CACNA1S Voltage-dependent L-type calcium channel subunit alpha, Sus scrofa [ENSSSCP00000024040.3]

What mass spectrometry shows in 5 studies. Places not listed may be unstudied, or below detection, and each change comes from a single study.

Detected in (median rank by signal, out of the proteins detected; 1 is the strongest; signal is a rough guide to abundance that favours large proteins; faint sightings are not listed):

• longissimus dorsi muscle [#730 of 5100 (1 study)]
• skeletal muscle [#400 of 780 (1 study)]
• skeletal muscle [#1100 of 3000 (1 study)]
• fermented sausage (Sus scrofa with Lactococcus lactis) [#930 of 1900 (1 study)]

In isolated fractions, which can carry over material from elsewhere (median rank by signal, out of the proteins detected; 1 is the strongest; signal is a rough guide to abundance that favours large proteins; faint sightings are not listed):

• meat exudate, peptides below 10 kDa [#25 of 99 (1 study)]

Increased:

• 6 months vs 0 months old, large-body Lijiang pigs [longissimus dorsi muscle of large-body Lijiang pigs]: 3.3x (n=3)
• 6 months vs 0 months old, small-body Lijiang pigs [longissimus dorsi muscle of small-body Lijiang pigs]: 2.8x (n=3)

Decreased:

• storage at -2 C for 25 days vs fresh [exudate from pork longissimus lumborum muscle, peptides below 10 kDa]: 24x (n=3)
• storage at 4 C for 15 days vs fresh [exudate from pork longissimus lumborum muscle, peptides below 10 kDa]: 22x (n=3)